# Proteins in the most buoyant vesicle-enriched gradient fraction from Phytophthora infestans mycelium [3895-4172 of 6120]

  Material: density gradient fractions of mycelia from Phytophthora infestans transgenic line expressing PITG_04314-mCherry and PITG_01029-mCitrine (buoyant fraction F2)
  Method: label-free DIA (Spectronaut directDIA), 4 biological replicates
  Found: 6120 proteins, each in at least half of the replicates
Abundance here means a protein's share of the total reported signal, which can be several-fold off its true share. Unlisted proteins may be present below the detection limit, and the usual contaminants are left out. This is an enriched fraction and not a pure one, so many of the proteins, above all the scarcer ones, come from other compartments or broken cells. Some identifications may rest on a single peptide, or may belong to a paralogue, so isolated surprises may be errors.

3895. PITG_05649 – glutamyl-tRNA synthetase, putative [transcript=PITG_05649-t26_1] — 4.5 ppm
3896. PITG_21055 – LAG1 longevity assurance [transcript=PITG_21055-t26_1] — 4.5 ppm
3897. PITG_08087 – RNA polymerase II-associated protein 1, putative [transcript=PITG_08087-t26_1] — 4.5 ppm
3898. PITG_19966 – carbohydrate-binding protein, putative [transcript=PITG_19966-t26_1] — 4.5 ppm
3899. PITG_22021 – HECT E3 ubiquitin ligase, putative [transcript=PITG_22021-t26_1] — 4.5 ppm
3900. PITG_15785 – conserved hypothetical protein [transcript=PITG_15785-t26_1] — 4.5 ppm
3901. PITG_18304 – conserved hypothetical protein [transcript=PITG_18304-t26_1] — 4.5 ppm
3902. PITG_08324 – conserved hypothetical protein [transcript=PITG_08324-t26_1] — 4.5 ppm
3903. PITG_10154 – conserved hypothetical protein [transcript=PITG_10154-t26_1] — 4.5 ppm
3904. PITG_09867 – calcineurin-like phosphoesterase, putative [transcript=PITG_09867-t26_1] — 4.5 ppm
3905. PITG_08442 – conserved hypothetical protein [transcript=PITG_08442-t26_1] — 4.5 ppm
3906. PITG_14416 – conserved hypothetical protein [transcript=PITG_14416-t26_1] — 4.5 ppm
3907. PITG_02286 – chromatin-remodeling complex ATPase chain, putative [transcript=PITG_02286-t26_1] — 4.5 ppm
3908. PITG_06877 – conserved hypothetical protein [transcript=PITG_06877-t26_1] — 4.5 ppm
3909. PITG_06134 – conserved hypothetical protein [transcript=PITG_06134-t26_1] — 4.5 ppm
3910. PITG_13131 – nucleolar complex protein, putative [transcript=PITG_13131-t26_1] — 4.5 ppm
3911. PITG_08777 – conserved hypothetical protein [transcript=PITG_08777-t26_1] — 4.5 ppm
3912. PITG_16226 – conserved hypothetical protein [transcript=PITG_16226-t26_1] — 4.4 ppm
3913. PITG_00770 – conserved hypothetical protein [transcript=PITG_00770-t26_1] — 4.4 ppm
3914. PITG_10212 – ADP-ribosylation factor family [transcript=PITG_10212-t26_1] — 4.4 ppm
3915. PITG_10106 – canalicular multispecific organic anion transporter, putative [transcript=PITG_10106-t26_1] — 4.4 ppm
3916. PITG_12810 – conserved hypothetical protein [transcript=PITG_12810-t26_1] — 4.4 ppm
3917. PITG_08229 – conserved hypothetical protein [transcript=PITG_08229-t26_1] — 4.4 ppm
3918. PITG_08469 – conserved hypothetical protein [transcript=PITG_08469-t26_1] — 4.4 ppm
3919. PITG_06267 – cysteine synthase, putative [transcript=PITG_06267-t26_1] — 4.4 ppm
3920. PITG_11406 – conserved hypothetical protein [transcript=PITG_11406-t26_1] — 4.4 ppm
3921. PITG_08190 – beta-secretase, putative [transcript=PITG_08190-t26_1] — 4.4 ppm
3922. PITG_02196 – conserved hypothetical protein [transcript=PITG_02196-t26_1] — 4.4 ppm
3923. PITG_06873 – aspartyl-tRNA synthetase, putative [transcript=PITG_06873-t26_1] — 4.4 ppm
3924. PITG_03796 – conserved hypothetical protein [transcript=PITG_03796-t26_1] — 4.4 ppm
3925. PITG_18452 – thioredoxin reductase 1 [transcript=PITG_18452-t26_1] — 4.4 ppm
3926. PITG_04718 – protein pelota [transcript=PITG_04718-t26_1] — 4.4 ppm
3927. PITG_04722 – notchless family protein [transcript=PITG_04722-t26_1] — 4.4 ppm
3928. PITG_06002 – mismatch repair endonuclease pms1, putative [transcript=PITG_06002-t26_1] — 4.4 ppm
3929. PITG_03559 – conserved hypothetical protein [transcript=PITG_03559-t26_1] — 4.4 ppm
3930. PITG_19533 – cleavage and polyadenylation specificity factor subunit, putative [transcript=PITG_19533-t26_1] — 4.4 ppm
3931. PITG_15288 – conserved hypothetical protein [transcript=PITG_15288-t26_1] — 4.4 ppm
3932. PITG_01444 – Argonaute5 (AGO5) [transcript=PITG_01444-t26_1] — 4.4 ppm
3933. PITG_00559 – protein phosphatase 2C, putative [transcript=PITG_00559-t26_1] — 4.4 ppm
3934. PITG_05633 – conserved hypothetical protein [transcript=PITG_05633-t26_1] — 4.4 ppm
3935. PITG_08211 – U2-associated splicing factor, putative [transcript=PITG_08211-t26_1] — 4.4 ppm
3936. PITG_19042 – conserved hypothetical protein [transcript=PITG_19042-t26_1] — 4.4 ppm
3937. PITG_01608 – Major Facilitator Superfamily (MFS) [transcript=PITG_01608-t26_1] — 4.3 ppm
3938. PITG_15961 – conserved hypothetical protein [transcript=PITG_15961-t26_1] — 4.3 ppm
3939. PITG_02253 – isovaleryl-CoA dehydrogenase, putative [transcript=PITG_02253-t26_1] — 4.3 ppm
3940. PITG_09954 – patatin-like phospholipase, putative [transcript=PITG_09954-t26_1] — 4.3 ppm
3941. PITG_10460 – conserved hypothetical protein [transcript=PITG_10460-t26_1] — 4.3 ppm
3942. PITG_21172 – protein phosphatase 1E, putative [transcript=PITG_21172-t26_1] — 4.3 ppm
3943. PITG_02628 – conserved hypothetical protein [transcript=PITG_02628-t26_1] — 4.3 ppm
3944. PITG_01581 – mitotic spindle checkpoint component mad2 [transcript=PITG_01581-t26_1] — 4.3 ppm
3945. PITG_01262 – protein kinase, putative [transcript=PITG_01262-t26_1] — 4.3 ppm
3946. PITG_07174 – ribonuclease P protein subunit p30, putative [transcript=PITG_07174-t26_1] — 4.3 ppm
3947. PITG_04892 – conserved hypothetical protein [transcript=PITG_04892-t26_1] — 4.2 ppm
3948. PITG_03431 – conserved hypothetical protein [transcript=PITG_03431-t26_1] — 4.2 ppm
3949. PITG_18170 – 12-oxophytodienoate reductase, putative [transcript=PITG_18170-t26_1] — 4.2 ppm
3950. PITG_03102 – septum-promoting GTP-binding protein 1 [transcript=PITG_03102-t26_1] — 4.2 ppm
3951. PITG_13077 – geranylgeranyl pyrophosphate synthetase [transcript=PITG_13077-t26_1] — 4.2 ppm
3952. PITG_05226 – conserved hypothetical protein [transcript=PITG_05226-t26_1] — 4.2 ppm
3953. PITG_16818 – conserved hypothetical protein [transcript=PITG_16818-t26_1] — 4.2 ppm
3954. PITG_10885 – conserved hypothetical protein [transcript=PITG_10885-t26_1] — 4.2 ppm
3955. PITG_14189 – conserved hypothetical protein [transcript=PITG_14189-t26_1] — 4.2 ppm
3956. PITG_09306 – conserved hypothetical protein [transcript=PITG_09306-t26_1] — 4.2 ppm
3957. PITG_13803 – Hect domain-containing protein, putative [transcript=PITG_13803-t26_1] — 4.2 ppm
3958. PITG_14155 – nitrate reductase, putative [transcript=PITG_14155-t26_1] — 4.2 ppm
3959. PITG_04274 – sulfatase-like protein [transcript=PITG_04274-t26_1] — 4.2 ppm
3960. PITG_17701 – conserved hypothetical protein [transcript=PITG_17701-t26_1] — 4.2 ppm
3961. PITG_15137 – hypothetical protein [transcript=PITG_15137-t26_1] — 4.2 ppm
3962. PITG_13827 – conserved hypothetical protein [transcript=PITG_13827-t26_1] — 4.2 ppm
3963. PITG_19469 – conserved hypothetical protein [transcript=PITG_19469-t26_1] — 4.2 ppm
3964. PITG_17882 – regulator of chromosome condensation (RCC1)-like protein [transcript=PITG_17882-t26_1] — 4.2 ppm
3965. PITG_01369 – protease inhibitor Epi2 [transcript=PITG_01369-t26_1] — 4.2 ppm
3966. PITG_20200 – vacuolar protein sorting-associated protein, putative [transcript=PITG_20200-t26_1] — 4.2 ppm
3967. PITG_18748 – conserved hypothetical protein [transcript=PITG_18748-t26_1] — 4.1 ppm
3968. PITG_07565 – folate-Biopterin Transporter (FBT) family [transcript=PITG_07565-t26_1] — 4.1 ppm
3969. PITG_03814 – D-cysteine desulfhydrase, putative [transcript=PITG_03814-t26_1] — 4.1 ppm
3970. PITG_11445 – sepiapterin reductase, putative [transcript=PITG_11445-t26_1] — 4.1 ppm
3971. PITG_17105 – conserved hypothetical protein [transcript=PITG_17105-t26_1] — 4.1 ppm
3972. PITG_02197 – DNA topoisomerase, putative [transcript=PITG_02197-t26_1] — 4.1 ppm
3973. PITG_02718 – conserved hypothetical protein [transcript=PITG_02718-t26_1] — 4.1 ppm
3974. PITG_05198 – conserved hypothetical protein [transcript=PITG_05198-t26_1] — 4.1 ppm
3975. PITG_14067 – zinc (Zn2)-Iron (Fe2) Permease (ZIP) family [transcript=PITG_14067-t26_1] — 4.1 ppm
3976. PITG_12472 – palmitoyltransferase, putative [transcript=PITG_12472-t26_1] — 4.1 ppm
3977. PITG_06616 – conserved hypothetical protein [transcript=PITG_06616-t26_1] — 4.1 ppm
3978. PITG_14586 – 5'-AMP-activated protein kinase subunit beta, putative [transcript=PITG_14586-t26_1] — 4.1 ppm
3979. PITG_17863 – MtN3-like protein [transcript=PITG_17863-t26_1] — 4.1 ppm
3980. PITG_03054 – conserved hypothetical protein [transcript=PITG_03054-t26_1] — 4.1 ppm
3981. PITG_02780 – conserved hypothetical protein [transcript=PITG_02780-t26_1] — 4.1 ppm
3982. PITG_20528 – conserved hypothetical protein [transcript=PITG_20528-t26_1] — 4.1 ppm
3983. PITG_02252 – conserved hypothetical protein [transcript=PITG_02252-t26_1] — 4.1 ppm
3984. PITG_02242 – conserved hypothetical protein [transcript=PITG_02242-t26_1] — 4.1 ppm
3985. PITG_08701 – conserved hypothetical protein [transcript=PITG_08701-t26_1] — 4.1 ppm
3986. PITG_10316 – RNA exonuclease 4 [transcript=PITG_10316-t26_1] — 4.1 ppm
3987. PITG_05377 – methylenetetrahydrofolate reductase, putative [transcript=PITG_05377-t26_1] — 4.1 ppm
3988. PITG_16162 – Amino Acid/Auxin Permease (AAAP) Family [transcript=PITG_16162-t26_1] — 4.1 ppm
3989. PITG_21011 – 14 kDa zinc-binding protein [transcript=PITG_21011-t26_1] — 4.1 ppm
3990. PITG_14497 – isoprenylcysteine carboxyl methyltransferase, putative [transcript=PITG_14497-t26_1] — 4.1 ppm
3991. PITG_16967 – cleavage induced hypothetical protein [transcript=PITG_16967-t26_1] — 4.1 ppm
3992. PITG_06966 – conserved hypothetical protein [transcript=PITG_06966-t26_1] — 4.1 ppm
3993. PITG_08316 – ATP-dependent RNA helicase, putative [transcript=PITG_08316-t26_1] — 4.1 ppm
3994. PITG_20377 – tRNA pseudouridine synthase [transcript=PITG_20377-t26_1] — 4.1 ppm
3995. PITG_14272 – hypothetical protein [transcript=PITG_14272-t26_1] — 4.1 ppm
3996. PITG_01976 – DNA repair protein, putative [transcript=PITG_01976-t26_1] — 4 ppm
3997. PITG_15139 – phospholipid-transporting ATPase, putative [transcript=PITG_15139-t26_1] — 4 ppm
3998. PITG_19774 – mannose-6-phosphate isomerase, putative [transcript=PITG_19774-t26_1] — 4 ppm
3999. PITG_10859 – kinesin-like protein [transcript=PITG_10859-t26_1] — 4 ppm
4000. PITG_08669 – 3-methyl-2-oxobutanoate hydroxymethyltransferase [transcript=PITG_08669-t26_1] — 4 ppm
4001. PITG_00939 – conserved hypothetical protein [transcript=PITG_00939-t26_1] — 4 ppm
4002. PITG_17781 – conserved hypothetical protein [transcript=PITG_17781-t26_1] — 4 ppm
4003. PITG_03852 – Mitochondrial Protein Translocase (MPT) Family [transcript=PITG_03852-t26_1] — 4 ppm
4004. PITG_00676 – transcription factor [transcript=PITG_00676-t26_1] — 4 ppm
4005. PITG_06202 – conserved hypothetical protein [transcript=PITG_06202-t26_1] — 4 ppm
4006. PITG_02264 – protein kinase, putative [transcript=PITG_02264-t26_1] — 4 ppm
4007. PITG_01109 – palmitoyltransferase, putative [transcript=PITG_01109-t26_1] — 4 ppm
4008. PITG_18113 – DNA-directed RNA polymerase II 36 kDa polypeptide A [transcript=PITG_18113-t26_1] — 4 ppm
4009. PITG_14393 – calcium/calmodulin-dependent protein kinase, putative [transcript=PITG_14393-t26_1] — 4 ppm
4010. PITG_07529 – conserved hypothetical protein [transcript=PITG_07529-t26_1] — 4 ppm
4011. PITG_04610 – dolichyl-diphosphooligosaccharide-protein glycosyltransferase subunit, putative [transcript=PITG_04610-t26_1] — 4 ppm
4012. PITG_01751 – conserved hypothetical protein [transcript=PITG_01751-t26_1] — 4 ppm
4013. PITG_01649 – AP-2 complex subunit sigma [transcript=PITG_01649-t26_1] — 4 ppm
4014. PITG_03400 – crinkler (CRN) family protein, putative [transcript=PITG_03400-t26_1] — 4 ppm
4015. PITG_04624 – conserved hypothetical protein [transcript=PITG_04624-t26_1] — 4 ppm
4016. PITG_07828 – serine carboxypeptidase-like family S10, putative [transcript=PITG_07828-t26_1] — 4 ppm
4017. PITG_01292 – conserved hypothetical protein [transcript=PITG_01292-t26_1] — 4 ppm
4018. PITG_16806 – conserved hypothetical protein [transcript=PITG_16806-t26_1] — 4 ppm
4019. PITG_02208 – conserved hypothetical protein [transcript=PITG_02208-t26_1] — 4 ppm
4020. PITG_01097 – conserved hypothetical protein [transcript=PITG_01097-t26_1] — 4 ppm
4021. PITG_14944 – conserved hypothetical protein [transcript=PITG_14944-t26_1] — 4 ppm
4022. PITG_17893 – conserved hypothetical protein [transcript=PITG_17893-t26_1] — 3.9 ppm
4023. PITG_04108 – conserved hypothetical protein [transcript=PITG_04108-t26_1] — 3.9 ppm
4024. PITG_01257 – nucleoporin NUP85-like protein [transcript=PITG_01257-t26_1] — 3.9 ppm
4025. PITG_01024 – conserved hypothetical protein [transcript=PITG_01024-t26_1] — 3.9 ppm
4026. PITG_09523 – Rab32/38 family GTPase, putative [transcript=PITG_09523-t26_1] — 3.9 ppm
4027. PITG_19044 – conserved hypothetical protein [transcript=PITG_19044-t26_1] — 3.9 ppm
4028. PITG_01525 – conserved hypothetical protein [transcript=PITG_01525-t26_1] — 3.9 ppm
4029. PITG_03364 – RNA polymerase II-associated factor 1 [transcript=PITG_03364-t26_1] — 3.9 ppm
4030. PITG_23065 – general transcription factor IIH subunit, putative [transcript=PITG_23065-t26_1] — 3.9 ppm
4031. PITG_14349 – Crinkler (CRN) family protein [transcript=PITG_14349-t26_1] — 3.9 ppm
4032. PITG_15089 – ribosomal protein S6 kinase, putative [transcript=PITG_15089-t26_1] — 3.9 ppm
4033. PITG_06367 – conserved hypothetical protein [transcript=PITG_06367-t26_1] — 3.9 ppm
4034. PITG_05258 – hypothetical protein [transcript=PITG_05258-t26_1] — 3.9 ppm
4035. PITG_19160 – conserved hypothetical protein [transcript=PITG_19160-t26_1] — 3.9 ppm
4036. PITG_00109 – DEAD/DEAH box RNA helicase, putative [transcript=PITG_00109-t26_1] — 3.9 ppm
4037. PITG_00601 – crinkler (CRN) family protein, putative [transcript=PITG_00601-t26_1] — 3.9 ppm
4038. PITG_04648 – conserved hypothetical protein [transcript=PITG_04648-t26_1] — 3.9 ppm
4039. PITG_00550 – conserved hypothetical protein [transcript=PITG_00550-t26_1] — 3.9 ppm
4040. PITG_21600 – conserved hypothetical protein [transcript=PITG_21600-t26_1] — 3.9 ppm
4041. PITG_01756 – negative elongation factor, putative [transcript=PITG_01756-t26_1] — 3.9 ppm
4042. PITG_16807 – 3-hydroxy-3-methylglutaryl-coenzyme A reductase, putative [transcript=PITG_16807-t26_1] — 3.9 ppm
4043. PITG_07695 – conserved hypothetical protein [transcript=PITG_07695-t26_1] — 3.8 ppm
4044. PITG_01133 – conserved hypothetical protein [transcript=PITG_01133-t26_1] — 3.8 ppm
4045. PITG_18998 – tRNA nucleotidyltransferase, putative [transcript=PITG_18998-t26_1] — 3.8 ppm
4046. PITG_16098 – D-isomer specific 2-hydroxyacid dehydrogenase, putative [transcript=PITG_16098-t26_1] — 3.8 ppm
4047. PITG_20028 – Phosphatidylinositol 4-phosphate 5-kinase (PIPK-D12/GPCR-PIPK) [transcript=PITG_20028-t26_1] — 3.8 ppm
4048. PITG_17365 – U3 small nucleolar RNA-associated protein, putative [transcript=PITG_17365-t26_1] — 3.8 ppm
4049. PITG_05748 – conserved hypothetical protein [transcript=PITG_05748-t26_1] — 3.8 ppm
4050. PITG_10023 – chromodomain protein, putative [transcript=PITG_10023-t26_1] — 3.8 ppm
4051. PITG_08009 – conserved hypothetical protein [transcript=PITG_08009-t26_1] — 3.8 ppm
4052. PITG_13846 – WD repeat protein 39 [transcript=PITG_13846-t26_1] — 3.8 ppm
4053. PITG_10479 – conserved hypothetical protein [transcript=PITG_10479-t26_1] — 3.8 ppm
4054. PITG_11888 – conserved hypothetical protein [transcript=PITG_11888-t26_1] — 3.8 ppm
4055. PITG_18028 – conserved hypothetical protein [transcript=PITG_18028-t26_1] — 3.8 ppm
4056. PITG_05260 – pre-mRNA-splicing factor ATP-dependent RNA helicase PRP16 [transcript=PITG_05260-t26_1] — 3.8 ppm
4057. PITG_02036 – Equilibrative Nucleoside Transporter (ENT) Family [transcript=PITG_02036-t26_1] — 3.8 ppm
4058. PITG_23063 – Crinkler (CRN) family protein [transcript=PITG_23063-t26_1] — 3.8 ppm
4059. PITG_09524 – conserved hypothetical protein [transcript=PITG_09524-t26_1] — 3.8 ppm
4060. PITG_04759 – CRN domain-containing protein-containing protein [transcript=PITG_04759-t26_1] — 3.8 ppm
4061. PITG_05683 – conserved hypothetical protein [transcript=PITG_05683-t26_1] — 3.8 ppm
4062. PITG_01932 – conserved hypothetical protein [transcript=PITG_01932-t26_1] — 3.8 ppm
4063. PITG_09768 – dentin sialophosphoprotein-like protein [transcript=PITG_09768-t26_1] — 3.8 ppm
4064. PITG_06613 – hypothetical protein [transcript=PITG_06613-t26_1] — 3.8 ppm
4065. PITG_10753 – conserved hypothetical protein [transcript=PITG_10753-t26_1] — 3.8 ppm
4066. PITG_04466 – cystathionine gamma-synthase, putative [transcript=PITG_04466-t26_1] — 3.8 ppm
4067. PITG_09891 – conserved hypothetical protein [transcript=PITG_09891-t26_1] — 3.7 ppm
4068. PITG_11142 – protein farnesyltransferase/geranylgeranyltransferase, putative [transcript=PITG_11142-t26_1] — 3.7 ppm
4069. PITG_18656 – conserved hypothetical protein [transcript=PITG_18656-t26_1] — 3.7 ppm
4070. PITG_07083 – ubiquitin thioesterase OTU1-like protein [transcript=PITG_07083-t26_1] — 3.7 ppm
4071. PITG_04644 – mRNA cap guanine-N7 methyltransferase, putative [transcript=PITG_04644-t26_1] — 3.7 ppm
4072. PITG_11369 – conserved hypothetical protein [transcript=PITG_11369-t26_1] — 3.7 ppm
4073. PITG_18542 – conserved hypothetical protein [transcript=PITG_18542-t26_1] — 3.7 ppm
4074. PITG_01714 – conserved hypothetical protein [transcript=PITG_01714-t26_1] — 3.7 ppm
4075. PITG_10418 – conserved hypothetical protein [transcript=PITG_10418-t26_1] — 3.7 ppm
4076. PITG_14048 – conserved hypothetical protein [transcript=PITG_14048-t26_1] — 3.7 ppm
4077. PITG_07926 – glycoprotein-N-acetylgalactosamine 3-beta-galactosyltransferase, putative [transcript=PITG_07926-t26_1] — 3.7 ppm
4078. PITG_16071 – prenyltransferase-like protein, putative [transcript=PITG_16071-t26_1] — 3.7 ppm
4079. PITG_07589 – conserved hypothetical protein [transcript=PITG_07589-t26_1] — 3.7 ppm
4080. PITG_00214 – conserved hypothetical protein [transcript=PITG_00214-t26_1] — 3.7 ppm
4081. PITG_07010 – conserved hypothetical protein [transcript=PITG_07010-t26_1] — 3.7 ppm
4082. PITG_11692 – conserved hypothetical protein [transcript=PITG_11692-t26_1] — 3.7 ppm
4083. PITG_08489 – conserved hypothetical protein [transcript=PITG_08489-t26_1] — 3.7 ppm
4084. PITG_00329 – Major Facilitator Superfamily (MFS) [transcript=PITG_00329-t26_1] — 3.7 ppm
4085. PITG_12277 – conserved hypothetical protein [transcript=PITG_12277-t26_1] — 3.7 ppm
4086. PITG_11017 – conserved hypothetical protein [transcript=PITG_11017-t26_1] — 3.7 ppm
4087. PITG_10635 – conserved hypothetical protein [transcript=PITG_10635-t26_1] — 3.7 ppm
4088. PITG_03846 – conserved hypothetical protein [transcript=PITG_03846-t26_1] — 3.7 ppm
4089. PITG_08198 – conserved hypothetical protein [transcript=PITG_08198-t26_1] — 3.6 ppm
4090. PITG_18017 – conserved hypothetical protein [transcript=PITG_18017-t26_1] — 3.6 ppm
4091. PITG_01079 – conserved hypothetical protein [transcript=PITG_01079-t26_1] — 3.6 ppm
4092. PITG_00456 – conserved hypothetical protein [transcript=PITG_00456-t26_1] — 3.6 ppm
4093. PITG_20715 – deoxyribodipyrimidine photolyase, putative [transcript=PITG_20715-t26_1] — 3.6 ppm
4094. PITG_12308 – conserved hypothetical protein [transcript=PITG_12308-t26_1] — 3.6 ppm
4095. PITG_08137 – palmitoyltransferase, putative [transcript=PITG_08137-t26_1] — 3.6 ppm
4096. PITG_18833 – Crinkler (CRN) family protein [transcript=PITG_18833-t26_1] — 3.6 ppm
4097. PITG_02457 – protein kinase [transcript=PITG_02457-t26_1] — 3.6 ppm
4098. PITG_14365 – conserved hypothetical protein [transcript=PITG_14365-t26_1] — 3.6 ppm
4099. PITG_14597 – conserved hypothetical protein [transcript=PITG_14597-t26_1] — 3.6 ppm
4100. PITG_04931 – conserved hypothetical protein [transcript=PITG_04931-t26_1] — 3.6 ppm
4101. PITG_05658 – conserved hypothetical protein [transcript=PITG_05658-t26_1] — 3.6 ppm
4102. PITG_05195 – conserved hypothetical protein [transcript=PITG_05195-t26_1] — 3.6 ppm
4103. PITG_09483 – conserved hypothetical protein [transcript=PITG_09483-t26_1] — 3.6 ppm
4104. PITG_17395 – 5'-AMP-activated protein kinase subunit gamma, putative [transcript=PITG_17395-t26_1] — 3.6 ppm
4105. PITG_13286 – conserved hypothetical protein [transcript=PITG_13286-t26_1] — 3.6 ppm
4106. PITG_18624 – kinesin-like protein [transcript=PITG_18624-t26_1] — 3.6 ppm
4107. PITG_10068 – polycomb-like protein [transcript=PITG_10068-t26_1] — 3.6 ppm
4108. PITG_00637 – conserved hypothetical protein [transcript=PITG_00637-t26_1] — 3.6 ppm
4109. PITG_04774 – conserved hypothetical protein [transcript=PITG_04774-t26_1] — 3.6 ppm
4110. PITG_17378 – 5'-nucleotidase domain-containing protein, putative [transcript=PITG_17378-t26_1] — 3.6 ppm
4111. PITG_21643 – vacuolar protein sorting-associated protein 29 [transcript=PITG_21643-t26_1] — 3.6 ppm
4112. PITG_08793 – conserved hypothetical protein [transcript=PITG_08793-t26_1] — 3.5 ppm
4113. PITG_21579 – adenylate kinase, putative [transcript=PITG_21579-t26_1] — 3.5 ppm
4114. PITG_11090 – conserved hypothetical protein [transcript=PITG_11090-t26_1] — 3.5 ppm
4115. PITG_01814 – conserved hypothetical protein [transcript=PITG_01814-t26_1] — 3.5 ppm
4116. PITG_07765 – conserved hypothetical protein [transcript=PITG_07765-t26_1] — 3.5 ppm
4117. PITG_11922 – epoxide hydrolase, putative [transcript=PITG_11922-t26_1] — 3.5 ppm
4118. PITG_09211 – conserved hypothetical protein [transcript=PITG_09211-t26_1] — 3.5 ppm
4119. PITG_03842 – conserved hypothetical protein [transcript=PITG_03842-t26_1] — 3.5 ppm
4120. PITG_17087 – conserved hypothetical protein [transcript=PITG_17087-t26_1] — 3.5 ppm
4121. PITG_01800 – conserved hypothetical protein [transcript=PITG_01800-t26_1] — 3.5 ppm
4122. PITG_18236 – conserved hypothetical protein [transcript=PITG_18236-t26_1] — 3.5 ppm
4123. PITG_04288 – conserved hypothetical protein [transcript=PITG_04288-t26_1] — 3.5 ppm
4124. PITG_09260 – conserved hypothetical protein [transcript=PITG_09260-t26_1] — 3.5 ppm
4125. PITG_00444 – conserved hypothetical protein [transcript=PITG_00444-t26_1] — 3.5 ppm
4126. PITG_16904 – protein kinase, putative [transcript=PITG_16904-t26_1] — 3.5 ppm
4127. PITG_08090 – conserved hypothetical protein [transcript=PITG_08090-t26_1] — 3.5 ppm
4128. PITG_14565 – conserved hypothetical protein [transcript=PITG_14565-t26_1] — 3.5 ppm
4129. PITG_08438 – serine/arginine repetitive matrix protein, putative [transcript=PITG_08438-t26_1] — 3.5 ppm
4130. PITG_02507 – conserved hypothetical protein [transcript=PITG_02507-t26_1] — 3.5 ppm
4131. PITG_15051 – conserved hypothetical protein [transcript=PITG_15051-t26_1] — 3.5 ppm
4132. PITG_01949 – glycosyl hydrolase, putative [transcript=PITG_01949-t26_1] — 3.5 ppm
4133. PITG_13259 – conserved hypothetical protein [transcript=PITG_13259-t26_1] — 3.5 ppm
4134. PITG_10272 – conserved hypothetical protein [transcript=PITG_10272-t26_1] — 3.5 ppm
4135. PITG_01206 – xaa-Pro aminopeptidase, putative [transcript=PITG_01206-t26_1] — 3.5 ppm
4136. PITG_15955 – epoxide hydrolase, putative [transcript=PITG_15955-t26_1] — 3.5 ppm
4137. PITG_09583 – conserved hypothetical protein [transcript=PITG_09583-t26_1] — 3.5 ppm
4138. PITG_17137 – conserved hypothetical protein [transcript=PITG_17137-t26_1] — 3.5 ppm
4139. PITG_15072 – serine protease family S33, putative [transcript=PITG_15072-t26_1] — 3.5 ppm
4140. PITG_06121 – conserved hypothetical protein [transcript=PITG_06121-t26_1] — 3.5 ppm
4141. PITG_08602 – conserved hypothetical protein [transcript=PITG_08602-t26_1] — 3.4 ppm
4142. PITG_10098 – conserved hypothetical protein [transcript=PITG_10098-t26_1] — 3.4 ppm
4143. PITG_03523 – general transcription factor IIH subunit, putative [transcript=PITG_03523-t26_1] — 3.4 ppm
4144. PITG_04641 – conserved hypothetical protein [transcript=PITG_04641-t26_1] — 3.4 ppm
4145. PITG_08675 – conserved hypothetical protein [transcript=PITG_08675-t26_1] — 3.4 ppm
4146. PITG_06222 – lysyl-tRNA synthetase [transcript=PITG_06222-t26_1] — 3.4 ppm
4147. PITG_03314 – conserved hypothetical protein [transcript=PITG_03314-t26_1] — 3.4 ppm
4148. PITG_03450 – conserved hypothetical protein [transcript=PITG_03450-t26_1] — 3.4 ppm
4149. PITG_16065 – conserved hypothetical protein [transcript=PITG_16065-t26_1] — 3.4 ppm
4150. PITG_04289 – ATP-binding Cassette (ABC) Superfamily [transcript=PITG_04289-t26_1] — 3.4 ppm
4151. PITG_20811 – conserved hypothetical protein [transcript=PITG_20811-t26_1] — 3.4 ppm
4152. PITG_01438 – conserved hypothetical protein [transcript=PITG_01438-t26_1] — 3.4 ppm
4153. PITG_14054 – secreted RxLR effector peptide protein, putative [transcript=PITG_14054-t26_1] — 3.4 ppm
4154. PITG_16352 – conserved hypothetical protein [transcript=PITG_16352-t26_1] — 3.4 ppm
4155. PITG_11567 – conserved hypothetical protein [transcript=PITG_11567-t26_1] — 3.4 ppm
4156. PITG_06180 – conserved hypothetical protein [transcript=PITG_06180-t26_1] — 3.4 ppm
4157. PITG_01524 – RING-box protein 1 [transcript=PITG_01524-t26_1] — 3.4 ppm
4158. PITG_19857 – conserved hypothetical protein [transcript=PITG_19857-t26_1] — 3.4 ppm
4159. PITG_02910 – conserved hypothetical protein [transcript=PITG_02910-t26_1] — 3.4 ppm
4160. PITG_02138 – conserved hypothetical protein [transcript=PITG_02138-t26_1] — 3.4 ppm
4161. PITG_13044 – secreted RxLR effector peptide protein, putative [transcript=PITG_13044-t26_1] — 3.4 ppm
4162. PITG_04115 – conserved hypothetical protein [transcript=PITG_04115-t26_1] — 3.4 ppm
4163. PITG_18975 – conserved hypothetical protein [transcript=PITG_18975-t26_1] — 3.3 ppm
4164. PITG_07238 – conserved hypothetical protein [transcript=PITG_07238-t26_1] — 3.3 ppm
4165. PITG_00664 – conserved hypothetical protein [transcript=PITG_00664-t26_1] — 3.3 ppm
4166. PITG_23175 – Crinkler (CRN) family protein [transcript=PITG_23175-t26_1] — 3.3 ppm
4167. PITG_21012 – conserved hypothetical protein [transcript=PITG_21012-t26_1] — 3.3 ppm
4168. PITG_12541 – conserved hypothetical protein [transcript=PITG_12541-t26_1] — 3.3 ppm
4169. PITG_01680 – RNA-binding protein PNO1-like protein [transcript=PITG_01680-t26_1] — 3.3 ppm
4170. PITG_15688 – conserved hypothetical protein [transcript=PITG_15688-t26_1] — 3.3 ppm
4171. PITG_10062 – protein kinase, putative [transcript=PITG_10062-t26_1] — 3.3 ppm
4172. PITG_16338 – conserved hypothetical protein [transcript=PITG_16338-t26_1] — 3.3 ppm